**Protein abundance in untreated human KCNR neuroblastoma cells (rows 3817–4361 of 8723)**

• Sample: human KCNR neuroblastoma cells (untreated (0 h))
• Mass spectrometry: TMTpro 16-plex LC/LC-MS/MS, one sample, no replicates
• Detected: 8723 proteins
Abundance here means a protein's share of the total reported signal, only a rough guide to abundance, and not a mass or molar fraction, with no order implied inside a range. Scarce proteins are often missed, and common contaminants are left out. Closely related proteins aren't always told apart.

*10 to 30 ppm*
• A0A3B3IU31, Deoxyhypusine synthase
• AAGAB, Alpha- and gamma-adaptin-binding protein p34
• AAMDC, Mth938 domain-containing protein
• AAR2, Protein AAR2 homolog
• ACAD10, Acyl-CoA dehydrogenase family member 10
• ACAP2, Arf-GAP with coiled-coil, ANK repeat and PH domain-containing protein 2
• ADAM10, Disintegrin and metalloproteinase domain-containing protein 10
• ADCYAP1R1, Pituitary adenylate cyclase-activating polypeptide type I receptor
• ADSL, Adenylosuccinate lyase
• AKR1C1, Aldo-keto reductase family 1 member C1
• ALDH6A1, Methylmalonate-semialdehyde/malonate-semialdehyde dehydrogenase [acylating], mitochondrial
• ALG1, Chitobiosyldiphosphodolichol beta-mannosyltransferase
• ALG13, UDP-N-acetylglucosamine transferase subunit ALG13
• ANAPC2, Anaphase-promoting complex subunit 2
• ANKMY2, Ankyrin repeat and MYND domain-containing protein 2
• ANKRD13A, Ankyrin repeat domain-containing protein 13A
• ANKRD30A, Ankyrin repeat domain-containing protein 30A
• AP3S2, AP-3 complex subunit sigma-2
• APAF1, Apoptotic protease-activating factor 1
• APBB1, Amyloid beta precursor protein binding family B member 1
• APTX, Aprataxin
• ARHGAP21, Rho GTPase-activating protein 21
• ARHGAP5, Rho GTPase-activating protein 5
• ARHGEF11, Rho guanine nucleotide exchange factor 11
• ARPP19, cAMP-regulated phosphoprotein 19
• ASAP1, Arf-GAP with SH3 domain, ANK repeat and PH domain-containing protein 1
• ASPH, Aspartyl/asparaginyl beta-hydroxylase
• ASPSCR1, Tether containing UBX domain for GLUT4
• ATAD1, Outer mitochondrial transmembrane helix translocase
• ATF2, Cyclic AMP-dependent transcription factor ATF-2
• ATG16L1, Autophagy-related protein 16-1
• ATP6AP2, Renin receptor
• ATP6V1H, V-type proton ATPase subunit H
• ATP7A, Copper-transporting ATPase 1
• ATP9A, Probable phospholipid-transporting ATPase IIA
• AXIN1, Axin-1
• B4DPC0, cDNA FLJ52713, moderately similar to Mus musculus leucine rich repeat (in FLII) interacting protein 1 (Lrrfip1), mRNA
• B4DQA3, cDNA FLJ58603, highly similar to Actin-binding LIM protein 1
• B4DVE2, cDNA FLJ57498, highly similar to Homo sapiens mitochondrial ribosomal protein L2 (MRPL2), mRNA
• B4E1J2, cDNA FLJ54229
• B4E365, cDNA FLJ56210, highly similar to Zinc phosphodiesterase ELAC protein 2
• B7Z2F5, cDNA FLJ55918, highly similar to Echinoderm microtubule-associated protein-like 2
• B7Z7U9, cDNA FLJ50917, highly similar to Propionyl-CoA carboxylase beta chain, mitochondrial
• BAHCC1, BAH and coiled-coil domain-containing protein 1
• BCL9, B-cell CLL/lymphoma 9 protein
• BCLAF3, BCLAF1 and THRAP3 family member 3
• BCOR, BCL-6 corepressor
• BCOR-RARA, BCL6 corepressor/retinoic acid receptor alpha fusion protein
• BEND3, BEN domain-containing protein 3
• BLOC1S1, Biogenesis of lysosome-related organelles complex 1 subunit 1
• BLTP3B, Bridge-like lipid transfer protein family member 3B
• BOLA3, BolA-like protein 3
• BPGM, Bisphosphoglycerate mutase
• BPNT2, Golgi-resident adenosine 3',5'-bisphosphate 3'-phosphatase
• BRD7, Bromodomain-containing protein 7
• BRD7_50402807_692aa
• BRF1, Transcription factor IIIB 90 kDa subunit
• BRIP1, Fanconi anemia group J protein
• BRSK1, Serine/threonine-protein kinase BRSK1
• BSN, Protein bassoon
• CALCOCO2, Calcium-binding and coiled-coil domain-containing protein 2
• CAMK2D, Calcium/calmodulin-dependent protein kinase type II subunit delta
• CAPN5, Calpain-5
• CAPN7, Calpain-7
• CAPZA1, F-actin-capping protein subunit alpha-1
• CARMIL1, F-actin-uncapping protein LRRC16A
• CASKIN2, Caskin-2
• CBL, E3 ubiquitin-protein ligase CBL
• CCDC88A, Girdin
• CD2AP, CD2-associated protein
• CD44, CD44 antigen
• CDC16, Cell division cycle protein 16 homolog
• CDC42EP3, Cdc42 effector protein 3
• CDH2, Cadherin-2
• CDIPT, CDP-diacylglycerol--inositol 3-phosphatidyltransferase
• CDK5RAP2, CDK5 regulatory subunit-associated protein 2
• CDK7, Cyclin-dependent kinase 7
• CELF2, CUGBP Elav-like family member 2
• CEP41, Centrosomal protein of 41 kDa
• CERS6, Ceramide synthase 6
• CHD1L, Chromodomain-helicase-DNA-binding protein 1-like
• CHD9, Chromodomain-helicase-DNA-binding protein 9
• CHML, Rab proteins geranylgeranyltransferase component A 2
• CHMP3, Charged multivesicular body protein 3
• CHPF, Chondroitin sulfate synthase 2
• CKS2, Cyclin-dependent kinases regulatory subunit 2
• CLCC1, Chloride channel CLIC-like protein 1
• CLCN3, H(+)/Cl(-) exchange transporter 3
• CLPB, Mitochondrial disaggregase
• CLPTM1L, Lipid scramblase CLPTM1L
• CNOT2, CCR4-NOT transcription complex subunit 2
• CNOT3, CCR4-NOT transcription complex subunit 3
• CNOT8, CCR4-NOT transcription complex subunit 8
• CNTFR, Ciliary neurotrophic factor receptor subunit alpha
• COA1, Cytochrome c oxidase assembly factor 1 homolog
• COG3, Conserved oligomeric Golgi complex subunit 3
• COL6A1, Collagen alpha-1(VI) chain
• COL7A1, Collagen alpha-1(VII) chain
• COMMD3, COMM domain-containing protein 3
• COPE, Coatomer subunit epsilon
• COPS8, COP9 signalosome complex subunit 8
• COQ6, Ubiquinone biosynthesis monooxygenase COQ6, mitochondrial
• CPAP, Centrosomal P4.1-associated protein
• CRKL, Crk-like protein
• CTIF, CBP80/20-dependent translation initiation factor
• CUEDC2, CUE domain-containing protein 2
• CWF19L2, CWF19-like protein 2
• CXADR, Coxsackievirus and adenovirus receptor
• CXorf38, Uncharacterized protein CXorf38
• CXXC1, CXXC-type zinc finger protein 1
• CYTH3, Cytohesin-3
• DAXX, Death domain-associated protein 6
• DCTN4, Dynactin subunit 4
• DDHD1, Phospholipase DDHD1
• DDX28, Probable ATP-dependent RNA helicase DDX28
• DENND1A, DENN domain-containing protein 1A
• DENND6A, Protein DENND6A
• DFFA, DNA fragmentation factor subunit alpha
• DGKH, Diacylglycerol kinase eta
• DHX38, Pre-mRNA-splicing factor ATP-dependent RNA helicase PRP16
• DHX40, Probable ATP-dependent RNA helicase DHX40
• DIAPH2, Protein diaphanous homolog 2
• DLG2, Disks large homolog 2
• DLG3, Disks large homolog 3
• DLGAP5, Disks large-associated protein 5
• DMTN, Dematin
• DNAH17, Dynein axonemal heavy chain 17
• DNAJB5, DnaJ homolog subfamily B member 5
• DNAJC5, DnaJ homolog subfamily C member 5
• DNPEP, Aspartyl aminopeptidase
• DNTTIP1, Deoxynucleotidyltransferase terminal-interacting protein 1
• DOCK4, Dedicator of cytokinesis protein 4
• DOP1A, Protein DOP1A
• DPP6, A-type potassium channel modulatory protein DPP6
• DYRK1B, Dual specificity tyrosine-phosphorylation-regulated kinase 1B
• ECI2, Enoyl-CoA delta isomerase 2
• ECSIT, Evolutionarily conserved signaling intermediate in Toll pathway, mitochondrial
• EHD3, EH domain-containing protein 3
• EHMT1, Histone-lysine N-methyltransferase EHMT1
• EI24, Etoposide-induced protein 2.4 homolog
• EML2, Echinoderm microtubule-associated protein-like 2
• EML5, Echinoderm microtubule-associated protein-like 5
• EMSY, BRCA2-interacting transcriptional repressor EMSY
• ENPP2, Autotaxin
• EPPK1, Epiplakin
• ESYT2, Extended synaptotagmin-2
• EVI5L, EVI5-like protein
• EXD2, Exonuclease 3'-5' domain-containing protein 2
• EXOC7, Exocyst complex component 7
• EXOSC4, Exosome complex component RRP41
• EXOSC6, Exosome complex component MTR3
• FADD, FAS-associated death domain protein
• FAM114A2, Protein FAM114A2
• FAM50A, Protein FAM50A
• FAM76B, Protein FAM76B
• FAT1, Protocadherin Fat 1
• FBXO7, F-box only protein 7
• FEM1A, Protein fem-1 homolog A
• FERMT1, Fermitin family homolog 1
• FEZ1, Fasciculation and elongation protein zeta-1
• FKBP11, Peptidyl-prolyl cis-trans isomerase FKBP11
• FLVCR1, Choline/ethanolamine transporter FLVCR1
• FLYWCH2, FLYWCH family member 2
• FOCAD, Focadhesin
• FOLH1B, Putative N-acetylated-alpha-linked acidic dipeptidase
• FRMD4A, FERM domain-containing protein 4A
• FTSJ1, tRNA (cytidine(32)/guanosine(34)-2'-O)-methyltransferase
• GCAT, 2-amino-3-ketobutyrate coenzyme A ligase, mitochondrial
• GCDH, Glutaryl-CoA dehydrogenase, mitochondrial
• GCH1, GTP cyclohydrolase 1
• GDAP1L1, Ganglioside-induced differentiation-associated protein 1-like 1
• GGA1, ADP-ribosylation factor-binding protein GGA1
• GGPS1, Geranylgeranyl pyrophosphate synthase
• GINS3, DNA replication complex GINS protein PSF3
• GINS4, DNA replication complex GINS protein SLD5
• GKAP1, G kinase-anchoring protein 1
• GLRX, Glutaredoxin-1
• GLUL, Glutamine synthetase
• GMNN, Geminin
• GMPPA, Mannose-1-phosphate guanylyltransferase regulatory subunit alpha
• GNG7, Guanine nucleotide-binding protein G(I)/G(S)/G(O) subunit gamma-7
• GON4L, GON-4-like protein
• GPAA1_145137633_183aa
• GPATCH11, G patch domain-containing protein 11
• GRIP1, Glutamate receptor-interacting protein 1
• GSK3A, Glycogen synthase kinase-3 alpha
• GTPBP10, GTP-binding protein 10
• GTPBP2, GTP-binding protein 2
• GTPBP3, 5-taurinomethyluridine-[tRNA] synthase subunit GTPB3, mitochondrial
• GTPBP6, Putative GTP-binding protein 6
• GUF1, Translation factor GUF1, mitochondrial
• GUK1, Guanylate kinase
• HAT1, Histone acetyltransferase type B catalytic subunit
• HAUS3, HAUS augmin-like complex subunit 3
• HAUS5, HAUS augmin-like complex subunit 5
• HCFC2, Host cell factor 2
• hCG_1979072, HCG1979072, isoform CRA_b
• HDAC3, Histone deacetylase 3
• HEATR5B, HEAT repeat-containing protein 5B
• HIBADH, 3-hydroxyisobutyrate dehydrogenase, mitochondrial
• HIRIP3, HIRA-interacting protein 3
• HMGXB4, HMG domain-containing protein 4
• HOMER3, Homer protein homolog 3
• HPCA, Neuron-specific calcium-binding protein hippocalcin
• IBA57, Iron-sulfur cluster assembly factor IBA57, mitochondrial
• IFT172, Intraflagellar transport protein 172 homolog
• IFT25, Intraflagellar transport protein 25 homolog
• ING2, Inhibitor of growth protein 2
• INTS10, Integrator complex subunit 10
• INTS6, Integrator complex subunit 6
• INTS9, Integrator complex subunit 9
• IRF2BP2, Interferon regulatory factor 2-binding protein 2
• ISG20L2, Interferon-stimulated 20 kDa exonuclease-like 2
• ISL1, Insulin gene enhancer protein ISL-1
• ITFG1, T-cell immunomodulatory protein
• ITGA6, Integrin alpha-6
• ITSN2, Intersectin-2
• KAT14, Cysteine-rich protein 2-binding protein
• KAT6A, Histone acetyltransferase KAT6A
• KAT7, Histone acetyltransferase KAT7
• KAT8, Histone acetyltransferase KAT8
• KCNQ5, Potassium voltage-gated channel subfamily KQT member 5
• KCTD1, BTB/POZ domain-containing protein KCTD1
• KCTD3, BTB/POZ domain-containing protein KCTD3
• KDM2B, Lysine-specific demethylase 2B
• KDM5C, Lysine-specific demethylase 5C
• KIAA1586, E3 SUMO-protein ligase KIAA1586
• KIF3A, Kinesin-like protein KIF3A
• KIFAP3, Kinesin-associated protein 3
• KIFBP, KIF-binding protein
• KMT2B, Histone-lysine N-methyltransferase 2B
• KMT2D, Histone-lysine N-methyltransferase 2D
• KPNA6, Importin subunit alpha-7
• KYAT3, Kynurenine--oxoglutarate transaminase 3
• LAMP1, Lysosome-associated membrane glycoprotein 1
• LGALS1, Galectin-1
• LIN7A, Protein lin-7 homolog A
• LOC402478, Similar to RP9 protein
• LPGAT1, Acyl-CoA:lysophosphatidylglycerol acyltransferase 1
• LPIN1, Phosphatidate phosphatase LPIN1
• LRCH2, Leucine-rich repeat and calponin homology domain-containing protein 2
• LRRC42, Leucine-rich repeat-containing protein 42
• LRRC58, Leucine-rich repeat-containing protein 58
• LRRFIP2, Leucine-rich repeat flightless-interacting protein 2
• LRSAM1, E3 ubiquitin-protein ligase LRSAM1
• LRWD1, Leucine-rich repeat and WD repeat-containing protein 1
• LSG1, Large subunit GTPase 1 homolog
• LSR, Lipolysis-stimulated lipoprotein receptor
• LUZP1, Leucine zipper protein 1
• LYN, Tyrosine-protein kinase Lyn
• MBD1, Methyl-CpG-binding domain protein 1
• MCM10, Protein MCM10 homolog
• MEAF6, Chromatin modification-related protein MEAF6
• MED12L, Mediator of RNA polymerase II transcription subunit 12-like protein
• MED14, Mediator of RNA polymerase II transcription subunit 14
• MED16, Mediator of RNA polymerase II transcription subunit 16
• MED4, Mediator of RNA polymerase II transcription subunit 4
• MED8, Mediator of RNA polymerase II transcription subunit 8
• MEN1, Menin
• METTL13, eEF1A lysine and N-terminal methyltransferase
• METTL2A, tRNA N(3)-cytidine methyltransferase METTL2A
• METTL2B, tRNA N(3)-cytidine methyltransferase METTL2B
• MIDEAS, Mitotic deacetylase-associated SANT domain protein
• MIEF1, Mitochondrial dynamics protein MIEF1
• MIOS, GATOR2 complex protein MIOS
• MLLT1, Protein ENL
• MLLT11, Protein AF1q
• MOB1A, MOB kinase activator 1A
• MORC3, MORC family CW-type zinc finger protein 3
• MOSPD2, Motile sperm domain-containing protein 2
• MPDZ, Multiple PDZ domain protein
• MPP3, MAGUK p55 subfamily member 3
• MRPL28, Large ribosomal subunit protein bL28m
• MRPL55, Large ribosomal subunit protein mL55
• MRTFA, Myocardin-related transcription factor A
• MSL1, Male-specific lethal 1 homolog
• MTERF3, Transcription termination factor 3, mitochondrial
• MTMR3, Phosphatidylinositol-3,5-bisphosphate 3-phosphatase MTMR3
• MYD88, Myeloid differentiation primary response protein MyD88
• MYO15A, Unconventional myosin-XV
• MYO5B, Unconventional myosin-Vb
• N4BP2, NEDD4-binding protein 2
• NAB2, NGFI-A-binding protein 2
• NACC1, Nucleus accumbens-associated protein 1
• NANS, N-acetylneuraminate-9-phosphate synthase
• NCBP2AS2, Protein NCBP2AS2
• NCLN, BOS complex subunit NCLN
• NDEL1, Nuclear distribution protein nudE-like 1
• NDUFA13, NADH dehydrogenase [ubiquinone] 1 alpha subcomplex subunit 13
• NDUFAF1, Complex I intermediate-associated protein 30, mitochondrial
• NDUFB6, NADH dehydrogenase [ubiquinone] 1 beta subcomplex subunit 6
• NDUFC1, NADH dehydrogenase [ubiquinone] 1 subunit C1, mitochondrial
• NENF, Neudesin
• NEO1, Neogenin
• NFRKB, Nuclear factor related to kappa-B-binding protein
• NID1, Nidogen-1
• NME3, Nucleoside diphosphate kinase 3
• NOA1, Nitric oxide-associated protein 1
• NOB1, RNA-binding protein NOB1
• NOL4, Nucleolar protein 4
• NOSIP, Nitric oxide synthase-interacting protein
• NR2F6, Nuclear receptor subfamily 2 group F member 6
• NRAS, GTPase NRas
• NRBP1, Nuclear receptor-binding protein
• NRIP1, Nuclear receptor-interacting protein 1
• NSD1, Histone-lysine N-methyltransferase, H3 lysine-36 specific
• NSMCE2, E3 SUMO-protein ligase NSE2
• NT5C2, Cytosolic purine 5'-nucleotidase
• NUF2, Kinetochore protein Nuf2
• NUP188, Nucleoporin NUP188
• NUP85, Nuclear pore complex protein Nup85
• OTUD7B, OTU domain-containing protein 7B
• P3H1, Prolyl 3-hydroxylase 1
• PACC1, Proton-activated chloride channel
• PAK1, Serine/threonine-protein kinase PAK 1
• PATL1, Protein PAT1 homolog 1
• PAXBP1, PAX3- and PAX7-binding protein 1
• PCM1, Pericentriolar material 1 protein
• PDCD4, Programmed cell death protein 4
• PDCD6, Programmed cell death protein 6
• PDE3B, cGMP-inhibited 3',5'-cyclic phosphodiesterase 3B
• PDK2, [Pyruvate dehydrogenase (acetyl-transferring)] kinase isozyme 2, mitochondrial
• PDP1, [Pyruvate dehydrogenase [acetyl-transferring]]-phosphatase 1, mitochondrial
• PDXDC1, Pyridoxal-dependent decarboxylase domain-containing protein 1
• PDXK, Pyridoxal kinase
• PELI1, E3 ubiquitin-protein ligase pellino homolog 1
• PELP1, Proline-, glutamic acid- and leucine-rich protein 1
• PFDN4, Prefoldin subunit 4
• PGAP1, GPI inositol-deacylase
• PGM2L1, Glucose 1,6-bisphosphate synthase
• PHF21B, PHD finger protein 21B
• PHKA1, Phosphorylase b kinase regulatory subunit alpha, skeletal muscle isoform
• PIK3C2A, Phosphatidylinositol 4-phosphate 3-kinase C2 domain-containing subunit alpha
• PIKFYVE, 1-phosphatidylinositol 3-phosphate 5-kinase
• PITPNM1, Membrane-associated phosphatidylinositol transfer protein 1
• PKN1, Serine/threonine-protein kinase N1
• PKP4, Plakophilin-4
• PLCB3, 1-phosphatidylinositol 4,5-bisphosphate phosphodiesterase beta-3
• PLK1, Serine/threonine-protein kinase PLK1
• PLS1, Plastin-1
• PMS1, PMS1 protein homolog 1
• PMVK, Phosphomevalonate kinase
• PNISR, Arginine/serine-rich protein PNISR
• PNMA8A, Paraneoplastic antigen-like protein 8A
• POFUT1, GDP-fucose protein O-fucosyltransferase 1
• POGLUT2, Protein O-glucosyltransferase 2
• POLE3, DNA polymerase epsilon subunit 3
• POLGARF, POLG alternative reading frame
• POLR2J, DNA-directed RNA polymerase II subunit RPB11-a
• POLR3E, DNA-directed RNA polymerase III subunit RPC5
• PPIP5K1, Inositol hexakisphosphate and diphosphoinositol-pentakisphosphate kinase 1
• PPP1R12C, Protein phosphatase 1 regulatory subunit 12C
• PPP1R13B, Apoptosis-stimulating of p53 protein 1
• PPP1R2, Protein phosphatase inhibitor 2
• PPP1R9A, Neurabin-1
• PPP2R2D, Serine/threonine-protein phosphatase 2A 55 kDa regulatory subunit B delta isoform
• PPP2R5B, Serine/threonine-protein phosphatase 2A 56 kDa regulatory subunit beta isoform
• PPP2R5E, Serine/threonine-protein phosphatase 2A 56 kDa regulatory subunit epsilon isoform
• PRCP, Lysosomal Pro-X carboxypeptidase
• PRKAA1, 5'-AMP-activated protein kinase catalytic subunit alpha-1
• PRPF18, Pre-mRNA-splicing factor 18
• PRPF38A, Pre-mRNA-splicing factor 38A
• PRPF39, Pre-mRNA-processing factor 39
• PRRC2C_171481227_171aa
• PTK2B, Protein-tyrosine kinase 2-beta
• PTPN2, Tyrosine-protein phosphatase non-receptor type 2
• PTPN21, Tyrosine-protein phosphatase non-receptor type 21
• PUDP, Pseudouridine-5'-phosphatase
• Q59FC9, Enigma homolog
• Q71U71, Ganglioside-induced differentiation associated protein 1
• Q8IWI5, Similar to intersectin 2
• Q9P0B4, HSPC267
• RAB22A, Ras-related protein Rab-22A
• RAB33B, Ras-related protein Rab-33B
• RAB39A, Ras-related protein Rab-39A
• RALBP1, RalA-binding protein 1
• RAP2A, Ras-related protein Rap-2a
• RB1CC1, RB1-inducible coiled-coil protein 1
• RBM33, RNA-binding protein 33
• RBM45, RNA-binding protein 45
• RBM5, RNA-binding protein 5
• RCL1, RNA 3'-terminal phosphate cyclase-like protein
• RDH13, Retinol dehydrogenase 13
• REEP2, Receptor expression-enhancing protein 2
• REEP4, Receptor expression-enhancing protein 4
• RELL2, RELT-like protein 2
• RETSAT, All-trans-retinol 13,14-reductase
• RIMS1, Regulating synaptic membrane exocytosis protein 1
• RINT1, RAD50-interacting protein 1
• RIOK1, Serine/threonine-protein kinase RIO1
• RIOK2, Serine/threonine-protein kinase RIO2
• RIPOR1, Rho family-interacting cell polarization regulator 1
• RNF114, E3 ubiquitin-protein ligase RNF114
• RNF123, E3 ubiquitin-protein ligase RNF123
• RPH3A, Rabphilin-3A
• RPS6KA2, Ribosomal protein S6 kinase alpha-2
• RPS6KA5, Ribosomal protein S6 kinase alpha-5
• RPUSD4, Pseudouridylate synthase RPUSD4, mitochondrial
• RRAGA, Ras-related GTP-binding protein A
• RTCA, RNA 3'-terminal phosphate cyclase
• RTF2, Replication termination factor 2
• RTKN, Rhotekin
• RTN4IP1, NAD(P)H oxidoreductase RTN4IP1, mitochondrial
• SAAL1, Protein SAAL1
• SAP130, Histone deacetylase complex subunit SAP130
• SAP30L, Histone deacetylase complex subunit SAP30L
• SCAF11, Protein SCAF11
• SCAI, Protein SCAI
• SCYL1, N-terminal kinase-like protein
• SDHA, Succinate dehydrogenase [ubiquinone] flavoprotein subunit, mitochondrial
• SEL1L, Protein sel-1 homolog 1
• SENP5, Sentrin-specific protease 5
• SEPSECS, O-phosphoseryl-tRNA(Sec) selenium transferase
• SETDB1, Histone-lysine N-methyltransferase SETDB1
• SEZ6L2, Seizure related 6-like protein 2 isoform G
• SGIP1, SH3-containing GRB2-like protein 3-interacting protein 1
• SGPL1, Sphingosine-1-phosphate lyase 1
• SH2D3C, SH2 domain-containing protein 3C
• SH3BGRL3, SH3 domain-binding glutamic acid-rich-like protein 3
• SH3BP1, SH3 domain-binding protein 1
• SIPA1L3, Signal-induced proliferation-associated 1-like protein 3
• SKA3, Spindle and kinetochore-associated protein 3
• SLAIN1, SLAIN motif-containing protein 1
• SLC12A4, Solute carrier family 12 member 4
• SLC27A1, Long-chain fatty acid transport protein 1
• SLC35B2, Adenosine 3'-phospho 5'-phosphosulfate transporter 1
• SLC6A15, Sodium-dependent neutral amino acid transporter B(0)AT2
• SMARCAD1, SWI/SNF-related matrix-associated actin-dependent regulator of chromatin subfamily A containing DEAD/H box 1
• SMG6, Telomerase-binding protein EST1A
• SMG7, Nonsense-mediated mRNA decay factor SMG7
• SMG8, Nonsense-mediated mRNA decay factor SMG8
• SNTB1, Beta-1-syntrophin
• SORCS1, VPS10 domain-containing receptor SorCS1
• SORL1, Sortilin-related receptor
• SPATS2L, SPATS2-like protein
• SPDL1, Protein Spindly
• SPRYD7, SPRY domain-containing protein 7
• SPTY2D1, Protein SPT2 homolog
• SRRM1, Serine/arginine repetitive matrix protein 1
• SRSF12, Serine/arginine-rich splicing factor 12
• STK10, Serine/threonine-protein kinase 10
• STX1A, Syntaxin-1A
• STX5, Syntaxin-5
• SUGP1, SURP and G-patch domain-containing protein 1
• SUOX, Sulfite oxidase, mitochondrial
• SUPT3H, Transcription initiation protein SPT3 homolog
• SUPV3L1, ATP-dependent RNA helicase SUPV3L1, mitochondrial
• SVIL, Supervillin
• SYTL4, Synaptotagmin-like protein 4
• SZRD1, SUZ RNA-binding domain-containing
• TAF9, Transcription initiation factor TFIID subunit 9
• TAMM41, Phosphatidate cytidylyltransferase, mitochondrial
• TANGO6, Transport and Golgi organization protein 6 homolog
• TARS3, Threonine--tRNA ligase 2, cytoplasmic
• TASOR, Protein TASOR
• TBC1D13, TBC1 domain family member 13
• TBC1D15, TBC1 domain family member 15
• TBCEL, Tubulin-specific chaperone cofactor E-like protein
• TBX3, T-box transcription factor TBX3
• TDP1, Tyrosyl-DNA phosphodiesterase 1
• TERF2, Telomeric repeat-binding factor 2
• TEX264, Testis-expressed protein 264
• TFAP2B, Transcription factor AP-2-beta
• TFB2M, Dimethyladenosine transferase 2, mitochondrial
• THADA, tRNA (32-2'-O)-methyltransferase regulator THADA
• THAP12, 52 kDa repressor of the inhibitor of the protein kinase
• THG1L, Probable tRNA(His) guanylyltransferase
• THOC5, THO complex subunit 5
• THUMPD3, tRNA (guanine(6)-N(2))-methyltransferase THUMP3
• TIMELESS, Protein timeless homolog
• TIMM13, Mitochondrial import inner membrane translocase subunit Tim13
• TJAP1, Tight junction-associated protein 1
• TK1, Thymidine kinase, cytosolic
• TMA16, Translation machinery-associated protein 16
• TMCO1, Calcium load-activated calcium channel
• TMED2, Transmembrane emp24 domain-containing protein 2
• TMEM30A, Cell cycle control protein 50A
• TMEM35A, Novel acetylcholine receptor chaperone
• TMEM65, Transmembrane protein 65
• TMEM97, Sigma intracellular receptor 2
• TOM1, Target of Myb1 membrane trafficking protein
• TOP3B, DNA topoisomerase 3-beta-1
• TOR1AIP2, Torsin-1A-interacting protein 2
• TRIAP1, TP53-regulated inhibitor of apoptosis 1
• TRIM2, Tripartite motif-containing protein 2
• TRIM3, Tripartite motif-containing protein 3
• TRIP11, Thyroid receptor-interacting protein 11
• TRMT11, tRNA (guanine(10)-N(2))-methyltransferase TRMT11
• TRMT1L, tRNA (guanine(27)-N(2))-dimethyltransferase
• TRMT2A, tRNA (uracil-5-)-methyltransferase homolog A
• TRUB2, Pseudouridylate synthase TRUB2, mitochondrial
• TSC22D1, TSC22 domain family protein 1
• TSEN34, tRNA-splicing endonuclease subunit Sen34
• TSPAN3, Tetraspanin-3
• TTBK1, Tau-tubulin kinase 1
• TTC28, Tetratricopeptide repeat protein 28
• TTC5, Tetratricopeptide repeat protein 5
• TUB, Tubby protein homolog
• TUBGCP4, Gamma-tubulin complex component 4
• TXNDC17, Thioredoxin domain-containing protein 17
• UAP1L1, UDP-N-acetylhexosamine pyrophosphorylase-like protein 1
• UBR1, E3 ubiquitin-protein ligase UBR1
• UBXN6, UBX domain-containing protein 6
• UIMC1, BRCA1-A complex subunit RAP80
• UPF2, Regulator of nonsense transcripts 2
• URB1, Nucleolar pre-ribosomal-associated protein 1
• URB2, Unhealthy ribosome biogenesis protein 2 homolog
• USE1, Vesicle transport protein USE1
• USP27X, Ubiquitin carboxyl-terminal hydrolase 27
• USP32, Ubiquitin carboxyl-terminal hydrolase 32
• USP34, Ubiquitin carboxyl-terminal hydrolase 34
• USP48, Ubiquitin carboxyl-terminal hydrolase 48
• UTP23, rRNA-processing protein UTP23 homolog
• UVRAG, UV radiation resistance-associated gene protein
• VAMP4, Vesicle-associated membrane protein 4
• VAV2, Guanine nucleotide exchange factor VAV2
• VCPIP1, Deubiquitinating protein VCPIP1
• VGLL4, Transcription cofactor vestigial-like protein 4
• VPS13A, Intermembrane lipid transfer protein VPS13A
• VPS16, Vacuolar protein sorting-associated protein 16 homolog
• VPS26B, Vacuolar protein sorting-associated protein 26B
• VPS39, Vam6/Vps39-like protein
• VPS72, Vacuolar protein sorting-associated protein 72 homolog
• WASF3, Actin-binding protein WASF3
• WDR59, GATOR2 complex protein WDR59
• WIPF1, WAS/WASL-interacting protein family member 1
• WNK3, Serine/threonine-protein kinase WNK3
• XRN1, 5'-3' exoribonuclease 1
• XXYLT1, Xyloside xylosyltransferase 1
• XYLB, Xylulose kinase
• YIPF5, Protein YIPF5
• YY1AP1, YY1-associated protein 1
• ZBTB21, Zinc finger and BTB domain-containing protein 21
• ZFP91, E3 ubiquitin-protein ligase ZFP91
• ZMYM4, Zinc finger MYM-type protein 4
• ZNF281, Zinc finger protein 281
• ZNF536, Zinc finger protein 536
• ZNF595, Zinc finger protein 595
• ZNF618, Zinc finger protein 618
• ZNF667, Zinc finger protein 667
• ZNF770, Zinc finger protein 770
• ZNF93, Zinc finger protein 93
• ZNRF2, E3 ubiquitin-protein ligase ZNRF2
• ZSCAN18, Zinc finger and SCAN domain-containing protein 18
• ZWILCH, Protein zwilch homolog